**Homo sapiens CUGBP Elav-like family member 6 (CELF6)**

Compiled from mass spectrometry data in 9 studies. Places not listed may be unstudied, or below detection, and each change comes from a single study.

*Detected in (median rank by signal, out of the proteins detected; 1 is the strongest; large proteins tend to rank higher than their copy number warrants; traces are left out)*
* pheochromocytoma cells: #2200 of 3600 (1 study)
* D283 Med cells: #5600 of 9600 (1 study)
* medulloblastoma: #5300 of 8200 (1 study)
* medulloblastoma tumor: #5300 of 8300 (1 study)
* prefrontal cortex: #5900 of 8500 (1 study)

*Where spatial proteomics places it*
* endoplasmic reticulum (UniProt gives nucleus and cytoplasm): iNeurons

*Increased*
* human GSC456 glioblastoma stem cells; YRDC knockdown vs control knockdown, both in high threonine medium: 1.6x (n=4)
* human SH-SY5Y neuroblastoma cells; differentiated vs undifferentiated, wild type: quantified only in Diff WT (n=3)

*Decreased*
* day-12 induced neurons derived from human H9 embryonic stem cells; ATG12 knockout vs wild type: 1.4x (n=3)
* human iPSC-derived (KOLF2.1J) neurons differentiated for 21 days; H1N1 (MOI 5, 48 h) vs mock infection: quantified only in mock 48 h (n=3)
* human iPSC-derived (KOLF2.1J) neurons differentiated for 21 days; HSV-1 (MOI 0.1, 5 days) vs mock infection: quantified only in mock 5 d (n=3)
* human iPSC-derived (KOLF2.1J) neurons differentiated for 21 days; HSV-1 (MOI 1, 5 days) vs mock infection: 3.6x (n=3)